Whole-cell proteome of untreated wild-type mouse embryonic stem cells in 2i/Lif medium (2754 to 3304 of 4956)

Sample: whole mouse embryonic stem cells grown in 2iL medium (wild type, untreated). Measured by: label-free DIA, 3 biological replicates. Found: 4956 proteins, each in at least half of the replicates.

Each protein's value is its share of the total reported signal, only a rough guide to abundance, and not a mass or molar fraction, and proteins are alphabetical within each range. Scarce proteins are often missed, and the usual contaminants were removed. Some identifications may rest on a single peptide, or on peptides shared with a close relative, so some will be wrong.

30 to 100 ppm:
- 2700062C07Rik
- 4931406C07Rik
- Aasdhppt
- Abcb10
- Abcg2
- Abhd10
- Abhd11
- Acap2
- Acbd3
- Acd
- Acyp1
- Adgre5
- Adi1
- Adprs
- Aftph
- Agfg2
- Ahdc1
- Ahsa2
- Aim2
- Aip
- Aldh5a1
- Aldoc
- Alg13
- Alg5
- Anapc2
- Anapc5
- Ankfy1
- Ankle2
- Ankrd10
- Ankrd46
- Ap3d1
- Ap3m1
- Ap3s2
- Araf
- Arfgef1
- Arfip1
- Arhgap5
- Ascc1
- Ascc2
- Asrgl1
- Asxl2
- Ate1
- Atg101
- Atn1
- Atp2b1
- Atp6v0a1
- Atp6v1f
- Atxn3
- AU018091
- Banf1
- Bax
- Bcas2
- Bin1
- Brat1
- Brca1
- Brd1
- Brd8
- Brox
- Ca2
- Cab39l
- Casp7
- Cbfb
- Cdan1
- Cdc40
- Cdc45
- Cdc6
- Cdca7
- Cdca7l
- Cdk12
- Cdk13
- Cdk6
- Cdkal1
- Cebpzos
- Cfap20
- Chd1
- Chka
- Chm
- Chmp3
- Chordc1
- Chtop
- Ciao3
- Cmas
- Cnot11
- Cnot3
- Cnot8
- Commd2
- Cops8
- Cox6c
- Cpd
- Cpt1a
- Ctbp1
- Ctdspl2
- Cwc27
- Cwf19l2
- Cyc1
- Cyp20a1
- Dap3
- Dclk2
- Dda1
- Ddt
- Ddx11
- Dennd1a
- Dennd4c
- Dhcr24
- Dhodh
- Dhx33
- Diaph3
- Dnajc10
- Dnajc3
- Dpp7
- Drosha
- DSCC1
- Dynlt1
- Dyrk1a
- E2f4
- Ect2
- Eef1akmt1
- Eef1akmt4-Ece2/Eef1akmt4
- Eif2s3y
- Eif4enif1
- Emc7
- Enkd1
- Epb41
- Epn2
- Eral1
- Erg28
- Eri1
- Ermp1
- Ess2
- Exoc1
- Exoc2
- Exoc8
- Fads1
- Fam76b
- Fam91a1
- Fanci
- Far1
- Fastkd2
- Fbxo30
- Fbxw11
- Fcf1
- Fcsk
- Fen1
- Fhip2a
- Fig4
- Fndc3a
- Fntb
- Foxk1
- Fuca1
- Gale
- Galnt1
- Gatd1
- Gcdh
- Gdpgp1
- Gins3
- Git2
- Gk5
- Gle1
- Glo1
- Gmnn
- Gnas
- Gnpda2
- Gpatch8
- Gpc4
- Gpkow
- Gpn1
- Gpn3
- Gpx7
- Grb10
- Grk2
- Gsdmd
- Gsk3a
- Gtf2h2
- Gusb
- Hacd2
- Heatr6
- Hexb
- Hic2
- Hira
- Hltf
- Hmces
- Hmgxb4
- Hmox2
- Hsdl1
- Hspa2
- Htatip2
- Htatsf1
- Hykk
- Ibtk
- Idi1
- Ifitm3
- Igfbp2
- Inpp5d
- Ints14
- Ints6
- Ipo8
- Iqcb1
- Iqgap3
- Ireb2
- Irf2bp2
- Irgq
- Itga3
- Itga6
- Jmjd1c
- Jmjd6
- Katna1
- Kdm4c
- Kiaa2013
- Kif1b
- Kif4
- Klf2
- Kptn
- Kti12
- L2hgdh
- Lama5
- Ldah
- Lemd2
- Llph
- Lmna
- Lmnb2
- Lrp1
- Lrrc34
- Mamdc2
- Man1a2
- Man2a1
- Man2b1
- Manf
- Map3k20
- Map3k3
- Map3k4
- Map7
- Mapk3
- Marchf5
- Mbip
- Mcat
- Mcm10
- Med17
- Med18
- Med30
- Memo1
- Men1
- Mfsd5
- Mgmt
- Mier1
- Mix23
- Mlec
- Mob4
- Mogs
- Mon2
- Mpp1
- Mpp7
- Mrpl16
- Mrpl18
- Mrpl20
- Mrpl27
- Mrpl32
- Mrpl39
- Mrpl41
- Mrpl44
- Mrpl46
- Mrpl49
- Mrps10
- Mrps18a
- Mt-Cyb
- Mtfr2
- Mtif2
- Mtm1
- Mtmr12
- Mtmr2
- Mtmr3
- Mtrr
- Mtx2
- Myo1e
- Myo9b
- Naa16
- Naa20
- Nagk
- Nanp
- Ncbp2as2
- Nceh1
- Ndufa11
- Ndufa8
- Ndufaf3
- Ndufaf7
- Ndufb3
- Nek4
- Nes
- Nfxl1
- Nid1
- Nid2
- Nipbl
- Nipsnap2
- Nit1
- Nlrp4f
- Noa1
- Nol10
- Nop9
- Nopchap1
- Nrbp1
- Nubp2
- Nudt3
- Nudt4
- Nudt9
- Oas1a
- Oxct1
- P3h1
- P4ha1
- Pakap
- Pald1
- Palld
- Pank1
- Pard3
- Pask
- Paxip1
- Pbrm1
- Pcbp4
- Pcf11
- Pcyt2
- Pdcd2l
- Pelo
- Pfdn6
- Pgm3
- Pgpep1
- Pgs1
- Phactr4
- Phf3
- Pigk
- Pih1d1
- Pik3r4
- Pip4k2b
- Pkn1
- Pla2g15
- Plekha6
- Plekhg5
- Plxna1
- Plxnb2
- Pnpt1
- Pole
- Polr3b
- Polr3f
- Ppfibp1
- Pphln1
- Ppic
- Ppm1f
- Ppp1r12c
- Ppp1r18
- Ppp1r8
- Ppp2r5c
- Ppp2r5e
- Pqbp1
- Prcc
- Prdx5
- Prkdc
- Prmt7
- Prrc1
- Prxl2b
- Psip1
- Pten
- Ptges
- Ptgfrn
- Pycard
- Pygb
- Uncharacterized protein CXorf38 homolog (Q8C5K5)
- QNG1
- Rab3gap2
- Rabggta
- Rabggtb
- Rad23a
- Rad51
- Rad51ap1
- Rai14
- Ralgapb
- Rars2
- Rbm38
- Rbm6
- Reep6
- Reps1
- Ric8a
- Rlig1
- Rnf220
- Rnf40
- RO60
- Rock2
- Ror2
- Rpl11
- Rprd2
- Rps24
- Rragc
- Rras2
- Rrn3
- Rrp15
- Rrp7a
- Rsl24d1
- Saal1
- Samd1
- Samd4b
- Saraf
- Scaf1
- Scyl2
- Scyl3
- Sec14l1
- Sec23ip
- Senp1
- Septin8
- Serpinh1
- Setd6
- Setdb1
- Sf3a2
- Sgpl1
- Sh2b1
- Sh3bp4
- Sh3gl2
- Shc1
- Shcbp1
- Shroom3
- Sik3
- Sin3b
- Skic3
- Slc25a22
- Slc25a33
- Slc35b1
- Slc39a4
- Slc44a1
- Slc5a6
- Slc6a6
- Slc7a6os
- Slirp
- Slmap
- Smap1
- Smarcal1
- Smarcd2
- Smc5
- Smc6
- Smg6
- Smg8
- Snrnp27
- Snx16
- Sord
- Sp2
- Sparc
- Spats2
- Spcs2
- Sphk2
- Spin1
- Spryd7
- Sri
- Srp14
- Srp19
- Srsf4
- Stam2
- Stat3
- Steep1
- Stim1
- Strip1
- Strn
- Strn3
- Strn4
- Stx8
- Stxbp3
- Swi5
- Syngr2
- Synj1
- Taco1
- Taf11
- Taf1c
- Tarbp1
- Tbc1d9b
- Tbce
- Tbp
- Tcea3
- Tdrd7
- Tex264
- Tfcp2l1
- Tfdp1
- Tfg
- Tgif1
- Thoc7
- Tiprl
- Tln2
- Tmc6
- Tmem126a
- Tmem147
- Tmem209
- Tonsl
- Top3b
- Tox4
- Tp53bp1
- Tpd52l1
- Tpmt
- Trappc11
- Trappc12
- Trappc5
- Trappc9
- Trbv19
- Trim26
- Triml2
- Triobp
- Trmt10c
- Tsc1
- Tsc2
- Ttc27
- Ttc5
- Ttf1
- Tubgcp4
- Tut1
- Txlng
- Txndc15
- Uap1
- Ubap1
- Ube2e1/Ube2e3/Ube2e2
- Ublcp1
- Ubr1
- Ubr2
- Ubr3
- Unc119b
- Use1
- Usp19
- Usp37
- Usp38
- Utp11
- Utp25
- Utp3
- Vamp3
- Vcpip1
- Vkorc1l1
- Vps41
- Vps51
- Vta1
- Washc4
- Wdr11
- Wdr12
- Wdr20
- Wdr89
- Xlr3c
- Xrn1
- Yars2
- Yipf5
- Ykt6
- Yme1l1
- Zbtb10
- Zbtb43
- Zbtb44
- Zc3h3
- Zc3hav1
- Zfc3h1
- Zfp42
- Zfp57
- Zfpl1
- Znf106
- Znf326
- Znhit2